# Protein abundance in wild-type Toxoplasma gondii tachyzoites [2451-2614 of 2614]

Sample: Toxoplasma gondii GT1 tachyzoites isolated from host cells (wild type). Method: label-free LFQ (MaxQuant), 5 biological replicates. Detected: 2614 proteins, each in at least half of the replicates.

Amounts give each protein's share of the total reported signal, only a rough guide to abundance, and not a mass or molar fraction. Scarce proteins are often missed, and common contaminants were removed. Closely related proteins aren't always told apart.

• TGGT1_205720 (Adenosine/AMP deaminase domain-containing protein) [A0A125YQL8] | 7.1 ppm, detected in 4 of 5
• TGGT1_244080 (Uncharacterized protein) [S7VTZ4] | 7.1 ppm, detected in 3 of 5
• TGGT1_222370 (SAG-related sequence SRS13) [S7UKA0] | 7.1 ppm, detected in 3 of 5
• TGGT1_320670 (Putative vacuolar protein sorting 16) [S7UIZ1] | 7.1 ppm, detected in 4 of 5
• TGGT1_203610 (Putative 3'-5' exoribonuclease csl4) [S7WAZ4] | 7.1 ppm, detected in 3 of 5
• TGGT1_270700 (Transmembrane protein) [S7WKK8] | 7 ppm, detected in 3 of 5
• TGGT1_213930 (3' exoribonuclease family, domain 1 domain-containing protein) [S7VX62] | 7 ppm, detected in 3 of 5
• TGGT1_254060 (SAG-related sequence SRS14A) [S7ULX1] | 7 ppm, detected in 4 of 5
• TGGT1_277840 (Ras family protein) [A0A125YQY5] | 7 ppm, detected in 4 of 5
• TGGT1_233540 (Transporter, major facilitator family protein) [S7WJ86] | 6.9 ppm, detected in 4 of 5
• TGGT1_269260 (Transmembrane protein) [S7WDL3] | 6.9 ppm, detected in 3 of 5
• TGGT1_234220 (Serine/threonine protein phosphatase, related protein) [S7UWA9] | 6.9 ppm, detected in 3 of 5
• TGGT1_289780 (Putative ATP-dependent hsl protease ATP-binding subunit hslU) [S7UQ62] | 6.9 ppm, detected in 4 of 5
• TGGT1_266810 (Transmembrane protein) [S7VPL9] | 6.8 ppm, detected in 3 of 5
• TGGT1_313540 (Transmembrane protein) [S7W930] | 6.8 ppm, detected in 3 of 5
• TGGT1_218580 (RNA methyltransferase, TrmH family protein) [S7V1D0] | 6.8 ppm, detected in 4 of 5
• TGGT1_306920 (Uncharacterized protein) [S7W7J1] | 6.7 ppm, detected in 4 of 5
• TGGT1_281980 (Phosphatidate cytidylyltransferase) [S7WBC8] | 6.7 ppm, detected in 3 of 5
• TGGT1_216460 (Transmembrane protein) [S7W0S0] | 6.7 ppm, detected in 3 of 5
• TGGT1_262450 (Dymeclin) [S7WDX6] | 6.7 ppm, detected in 3 of 5
• TGGT1_255680 (YbaK/proline-tRNA ligase associated domain-containing protein) [S7V1Y3] | 6.7 ppm, detected in 3 of 5
• TGGT1_293700 (WD domain, G-beta repeat-containing protein) [A0A125YI08] | 6.6 ppm, detected in 3 of 5
• TGGT1_241830 (Peptidyl-prolyl cis-trans isomerase) [S7USB7] | 6.6 ppm, detected in 3 of 5
• TGGT1_206450 (Putative autophagy-related cysteine peptidase atg4) [S7UTT2] | 6.6 ppm, detected in 4 of 5
• TGGT1_273500 (Probable UDP-N-acetylglucosamine--peptide N-acetylglucosaminyltransferase SPINDLY) [S7WCF1] | 6.6 ppm
• TGGT1_216750 (Paf1/RNA polymerase II complex component LEO1) [S7UM80] | 6.6 ppm, detected in 3 of 5
• TGGT1_268650 (Putative chaperone clpB protein) [S7V473] | 6.5 ppm, detected in 3 of 5
• TGGT1_276180 (Histone acetyltransferase TAF1/250) [S7W2P2] | 6.5 ppm, detected in 3 of 5
• TGGT1_312400 (Putative exosomal 3'-5' exoribonuclease complex subunit) [S7W8G6] | 6.5 ppm, detected in 4 of 5
• TGGT1_276990 (Cytochrome b5 family heme/steroid binding domain-containing protein) [S7WFH5] | 6.5 ppm, detected in 3 of 5
• TGGT1_201520 (Protein phosphatase 2C domain-containing protein) [A0A125YGU4] | 6.4 ppm, detected in 3 of 5
• UGO (Unique GC organizer UGO) [S7UQV8] | 6.4 ppm, detected in 4 of 5
• TGGT1_249380 (Palmitoyltransferase) [S7WGH8] | 6.3 ppm, detected in 3 of 5
• TGGT1_255510 (Ankyrin repeat-containing protein) [S7WI90] | 6.3 ppm, detected in 3 of 5
• TGGT1_242800 (Ribosome biogenesis protein NSA2 homolog) [A0A125YNA7] | 6.3 ppm, detected in 3 of 5
• TGGT1_263860 (Hepatocellular carcinoma-associated antigen 59) [S7UY42] | 6.3 ppm, detected in 3 of 5
• TGGT1_320170 (SAG-related sequence SRS16E) [A0A125YHU8] | 6.2 ppm, detected in 3 of 5
• TGGT1_315130 (protein-L-isoaspartate(D-aspartate) O-methyltransferase) [S7VV27] | 6.2 ppm, detected in 4 of 5
• TGGT1_264690 (Putative cyclin 4) [S7UFU0] | 6.2 ppm
• TGGT1_267450 (Alpha-tubulin suppressor protein) [S7UHP4] | 6.2 ppm, detected in 4 of 5
• TGGT1_319620 (Bestrophin) [S7UK64] | 6.1 ppm, detected in 3 of 5
• TGGT1_240520 (Oligomerization domain protein) [A0A125YRY0] | 6.1 ppm, detected in 4 of 5
• TGGT1_270800 (GAF domain-containing protein) [S7V534] | 6.1 ppm, detected in 3 of 5
• TGGT1_208490 (CP-type G domain-containing protein) [S7UJK6] | 6.1 ppm, detected in 3 of 5
• TGGT1_215300 (Uncharacterized protein) [S7UPU5] | 6.1 ppm, detected in 4 of 5
• TGGT1_228760 (CRAL/TRIO domain-containing protein) [A0A125YGW4] | 6.1 ppm, detected in 3 of 5
• TGGT1_215380 (Uncharacterized protein) [S7UQR0] | 6 ppm, detected in 3 of 5
• TGGT1_249710 (Parkinson disease 7 domain containing 1 family protein) [S7V084] | 6 ppm, detected in 3 of 5
• TGGT1_234490 (tRNA(Phe) 7-[(3-amino-3-carboxypropyl)-4-demethylwyosine(37)-N(4)]-methyltransferase) [S7UVU6] | 5.8 ppm, detected in 3 of 5
• TGGT1_319658 (CBF/Mak21 family protein) [S7VSW5] | 5.8 ppm, detected in 3 of 5
• TGGT1_319930 (SIT4 phosphatase-associated protein) [S7VYS2] | 5.7 ppm, detected in 3 of 5
• NTH1 (Endonuclease III homolog) [S7VQV5] | 5.7 ppm, detected in 4 of 5
• TGGT1_219290 (F-actin-capping protein subunit beta) [S7WHW7] | 5.7 ppm, detected in 3 of 5
• TGGT1_232680 (Uncharacterized protein) [S7V3K1] | 5.7 ppm, detected in 3 of 5
• TGGT1_229790 (Uncharacterized protein) [S7V2H7] | 5.7 ppm
• TGGT1_310100 (GPI mannosyltransferase 1) [S7W191] | 5.7 ppm
• TGGT1_245580 (Protein kinase domain-containing protein) [S7V1A4] | 5.7 ppm, detected in 3 of 5
• TGGT1_305560 (Vps51/Vps67 protein) [S7UI61] | 5.6 ppm, detected in 4 of 5
• TGGT1_234350 (Hydrolase alpha/beta fold protein) [S7UWC0] | 5.6 ppm, detected in 4 of 5
• TGGT1_249325 (Uncharacterized protein) [S7V0D9] | 5.6 ppm, detected in 4 of 5
• TGGT1_281520 (Zinc finger, C3HC4 type (RING finger) domain-containing protein) [S7UW58] | 5.6 ppm, detected in 3 of 5
• TGGT1_301480 (Uncharacterized protein) [S7UF82] | 5.6 ppm, detected in 3 of 5
• TGGT1_264990 (Uncharacterized protein) [A0A125YMG3] | 5.6 ppm, detected in 3 of 5
• TGGT1_295990 (Putative ubiquitin conjugating enzyme E2) [S7VXL6] | 5.5 ppm, detected in 4 of 5
• TGGT1_233200 (Ubiquitin-related modifier 1) [S7V323] | 5.5 ppm, detected in 3 of 5
• TGGT1_296950 (Transmembrane protein) [S7UK16] | 5.5 ppm, detected in 3 of 5
• TGGT1_259220 (RNA helicase) [S7UYE5] | 5.5 ppm, detected in 3 of 5
• TGGT1_243610 (C-5 cytosine-specific DNA methylase superfamily protein) [S7UEF7] | 5.5 ppm, detected in 3 of 5
• TGGT1_314042 (Holocytochrome c-type synthase) [S7W2F6] | 5.5 ppm, detected in 3 of 5
• TGGT1_205690 (Transmembrane protein) [S7W345] | 5.4 ppm, detected in 4 of 5
• TGGT1_231150 (Metallo-beta-lactamase domain-containing protein) [S7WB18] | 5.4 ppm, detected in 3 of 5
• TGGT1_253090 (RNA helicase) [S7UMF0] | 5.3 ppm, detected in 4 of 5
• TGGT1_265090 (Uncharacterized protein) [S7UGV1] | 5.3 ppm, detected in 3 of 5
• TGGT1_216030A (VHS domain-containing protein) [S7VUC1] | 5.2 ppm, detected in 3 of 5
• TGGT1_262060 (Transmembrane protein) [S7WDV5] | 5.2 ppm, detected in 4 of 5
• TGGT1_225360 (Uncharacterized protein) [S7UWQ7] | 5.2 ppm, detected in 4 of 5
• TGGT1_289520 (Uncharacterized protein) [S7VXP1] | 5.2 ppm, detected in 3 of 5
• TGGT1_214990 (PAP/OAS1 substrate-binding-related domain-containing protein) [S7URB6] | 5.2 ppm, detected in 3 of 5
• TGGT1_254220 (RRM domain-containing protein) [S7ULZ1] | 5.2 ppm, detected in 3 of 5
• TGGT1_267650 (Uncharacterized protein) [S7VQ67] | 5.2 ppm, detected in 3 of 5
• TGGT1_226990 (Uncharacterized protein) [S7W5T2] | 5.1 ppm, detected in 3 of 5
• TGGT1_257030 (Uncharacterized protein) [S7UZ65] | 5.1 ppm, detected in 4 of 5
• TGGT1_265000 (Phosphotransferase enzyme family protein) [S7UHZ1] | 5.1 ppm
• TGGT1_201200 (Zinc finger (CCCH type) motif-containing protein) [A0A125YUS4] | 5.1 ppm, detected in 3 of 5
• TGGT1_320760 (Uncharacterized protein) [S7UJ04] | 5.1 ppm, detected in 3 of 5
• TGGT1_254540 (CDP-alcohol phosphatidyltransferase superfamily protein) [S7UN42] | 5 ppm, detected in 4 of 5
• TGGT1_305090 (Kinase binding protein cgi-121 protein) [A0A125YJ72] | 5 ppm, detected in 3 of 5
• TGGT1_212410 (Dense granule protein GRA11) [S7UG79] | 5 ppm, detected in 4 of 5
• TGGT1_310190 (PIK3R4 kinase-related protein (Incomplete catalytic triad)) [S7W7W9] | 5 ppm
• TGGT1_289820 (TBC domain-containing protein) [S7UPX3] | 5 ppm
• TGGT1_265990 (Uncharacterized protein) [A0A125YLS4] | 5 ppm, detected in 3 of 5
• TGGT1_223490 (Coiled-coil domain-containing protein 86) [S7UWC4] | 4.9 ppm, detected in 3 of 5
• TGGT1_293710 (Zn-finger in Ran binding protein and others domain-containing protein) [A0A125YUP5] | 4.9 ppm, detected in 3 of 5
• TGGT1_268250 (WD domain, G-beta repeat-containing protein) [A0A125YKN5] | 4.9 ppm, detected in 4 of 5
• TGGT1_230705 (Transmembrane protein) [S7V2A7] | 4.9 ppm, detected in 3 of 5
• TGGT1_272600 (Adaptin c-terminal domain-containing protein) [S7V385] | 4.9 ppm, detected in 3 of 5
• TGGT1_311010 (Uncharacterized protein) [S7UT64] | 4.9 ppm, detected in 3 of 5
• TGGT1_203150 (Uncharacterized protein) [S7UVQ4] | 4.8 ppm, detected in 3 of 5
• TGGT1_222040 (Ran-interacting Mog1 protein) [S7VTX0] | 4.8 ppm, detected in 3 of 5
• TGGT1_257300 (Uncharacterized protein) [S7UZ80] | 4.8 ppm, detected in 3 of 5
• TGGT1_285660B (DEAD/DEAH box helicase domain-containing protein) [S7UMZ2] | 4.7 ppm, detected in 3 of 5
• TGGT1_220570 (RING-type domain-containing protein) [S7VPE6] | 4.6 ppm, detected in 3 of 5
• TGGT1_271380 (PUB domain-containing protein) [S7WKB5] | 4.6 ppm, detected in 4 of 5
• TGGT1_247690 (P-type phospholipid transporter) [S7V144] | 4.6 ppm, detected in 4 of 5
• TGGT1_250040 (Transmembrane protein) [S7V0Q2] | 4.6 ppm, detected in 3 of 5
• TGGT1_290910 (Uncharacterized protein) [S7UQ25] | 4.5 ppm, detected in 3 of 5
• TGGT1_294930 (Leucine rich repeat-containing protein) [S7UJ16] | 4.5 ppm, detected in 3 of 5
• TGGT1_281990 (nicotinamidase) [S7UW84] | 4.5 ppm, detected in 3 of 5
• TGGT1_240660 (rRNA-processing protein EFG1) [S7US94] | 4.5 ppm, detected in 3 of 5
• TGGT1_229350 (HEAT repeat-containing protein) [S7V384] | 4.5 ppm, detected in 3 of 5
• TGGT1_230990 (Cytidyltransferase-like domain-containing protein) [S7V272] | 4.5 ppm
• TGGT1_409720 (Uncharacterized protein) [S7W620] | 4.4 ppm, detected in 3 of 5
• TGGT1_294430 (Protein SDA1) [S7UIK2] | 4.4 ppm, detected in 3 of 5
• TGGT1_236260 (Protein phosphatase 2C domain-containing protein) [S7URR0] | 4.4 ppm, detected in 3 of 5
• TGGT1_252850 (Translation initiation factor eIF2B subunit delta) [S7VNP5] | 4.4 ppm, detected in 3 of 5
• TGGT1_266260 (Uncharacterized protein) [S7UHT4] | 4.4 ppm, detected in 3 of 5
• TGGT1_295080 (Uncharacterized protein) [S7VRR2] | 4.3 ppm, detected in 3 of 5
• TGGT1_228460 (Uncharacterized protein) [S7UXU5] | 4.2 ppm, detected in 3 of 5
• TGGT1_236010 (Prenylcysteine oxidase) [A0A125YHU5] | 4.2 ppm, detected in 3 of 5
• TGGT1_209790 (Radical SAM domain-containing protein) [S7UIE8] | 4.1 ppm, detected in 4 of 5
• TGGT1_239480 (RNB family domain-containing protein) [S7W035] | 4.1 ppm, detected in 3 of 5
• TGGT1_202230 (Histone deacetylase HDAC5) [S7UUG9] | 4.1 ppm, detected in 3 of 5
• TGGT1_233930 (Poly(A)-specific ribonuclease PARN) [S7WCM4] | 4.1 ppm, detected in 3 of 5
• TGGT1_271250 (K Homology domain-containing protein) [A0A125YXT3] | 4.1 ppm, detected in 3 of 5
• TGGT1_264950 (C-CAP/cofactor C-like domain-containing protein) [S7UGQ8] | 4.1 ppm, detected in 3 of 5
• TGGT1_233760 (GPR180/TMEM145 transmembrane domain-containing protein) [S7WC40] | 4 ppm, detected in 3 of 5
• TGGT1_246030 (Mediator complex subunit MED17) [S7V142] | 4 ppm, detected in 3 of 5
• TGGT1_224000 (Uncharacterized protein) [S7UW65] | 4 ppm, detected in 3 of 5
• TGGT1_248270 (Zinc finger (CCCH type) motif-containing protein) [S7WGM1] | 3.9 ppm, detected in 4 of 5
• TGGT1_263330 (Adaptin ear-binding coat-associated protein 2 (NECAP-2) isoform 2 family protein) [S7UXC0] | 3.9 ppm, detected in 3 of 5
• TGGT1_246670 (Uncharacterized protein) [A0A125YTC1] | 3.9 ppm, detected in 3 of 5
• TGGT1_310118 (Small ribosomal subunit protein mS29) [S7UT94] | 3.8 ppm, detected in 3 of 5
• TGGT1_220212 (Pseudouridine synthase) [S7UGX9] | 3.7 ppm, detected in 3 of 5
• TGGT1_313820 (Dynactin subunit 5) [S7UU39] | 3.6 ppm, detected in 3 of 5
• TGGT1_313680 (Uncharacterized protein) [S7W9D4] | 3.6 ppm, detected in 3 of 5
• TGGT1_247590 (Methyltransferase domain-containing protein) [S7W9T9] | 3.6 ppm, detected in 3 of 5
• TGGT1_260825 (Uncharacterized protein) [S7W724] | 3.5 ppm, detected in 3 of 5
• TGGT1_267370 (Kinesin motor domain-containing protein) [S7VW10] | 3.5 ppm, detected in 3 of 5
• TGGT1_283720 (Serine/threonine-protein phosphatase 2A activator) [S7UNL3] | 3.4 ppm, detected in 3 of 5
• TGGT1_273920 (Putative aldose reductase) [S7V3L0] | 3.3 ppm, detected in 3 of 5
• TGGT1_300030 (Uncharacterized protein) [S7UFK0] | 3.2 ppm, detected in 3 of 5
• TGGT1_272040 (WD domain, G-beta repeat-containing protein) [S7V4J5] | 3.1 ppm, detected in 3 of 5
• TGGT1_281430 (Protein kinase domain-containing protein) [S7UVB1] | 3.1 ppm, detected in 3 of 5
• TGGT1_202850 (Diphthine--ammonia ligase) [S7WAM4] | 3.1 ppm, detected in 3 of 5
• TGGT1_221460 (Phosphoglycerate mutase family protein) [S7ULE8] | 3.1 ppm, detected in 3 of 5
• TGGT1_262610 (Transmembrane protein) [S7WDZ6] | 3 ppm, detected in 3 of 5
• TGGT1_293820 (Calpain family cysteine protease domain-containing protein) [S7VX33] | 3 ppm, detected in 3 of 5
• TGGT1_218840 (MutS domain protein) [S7V1N7] | 2.9 ppm, detected in 3 of 5
• TGGT1_289350 (ATP-binding cassette G family transporter ABCG84) [S7VYI6] | 2.8 ppm, detected in 3 of 5
• TGGT1_309050 (Alpha and gamma adaptin-binding protein p34) [S7UT03] | 2.6 ppm, detected in 3 of 5
• TGGT1_215710 (Uncharacterized protein) [S7VYV6] | 2.6 ppm, detected in 3 of 5
• TGGT1_290460 (RAP domain-containing protein) [S7UQ96] | 2.5 ppm, detected in 3 of 5
• TGGT1_219738 (Uncharacterized protein) [S7WHX7] | 2.4 ppm, detected in 3 of 5
• TGGT1_249810 (Putative activating signal cointegrator 1 complex subunit 3) [S7V095] | 2.2 ppm, detected in 3 of 5
• TGGT1_313665 (Uncharacterized protein) [S7UUK0] | 2.2 ppm, detected in 3 of 5
• TGGT1_252480 (Uncharacterized protein) [S7UNI1] | 2.2 ppm, detected in 3 of 5
• TGGT1_230440 (CHY zinc finger domain-containing protein) [S7WB93] | 2.1 ppm, detected in 3 of 5
• TGGT1_238880 (RNA polymerase I specific transcription initiation factor RRN3) [S7VZY1] | 2.1 ppm, detected in 3 of 5
• TGGT1_253350 (Uncharacterized protein) [S7VVA1] | 2.1 ppm, detected in 3 of 5
• TGGT1_317705 (Probable enoyl-CoA hydratase, mitochondrial) [S7UFF2] | 2.1 ppm, detected in 3 of 5
• TGGT1_278740 (Diaminopimelate decarboxylase) [S7W8B6] | 1.8 ppm, detected in 3 of 5
• TGGT1_304630 (ATG C terminal domain-containing protein) [S7W9P3] | 1.7 ppm, detected in 3 of 5
• TGGT1_209880 (Putative glutamic acid-rcih protein) [S7UJC0] | 1.4 ppm, detected in 3 of 5
• TGGT1_253360 (t-SNARE coiled-coil homology domain-containing protein) [A0A125YRN5] | 1 ppm, detected in 3 of 5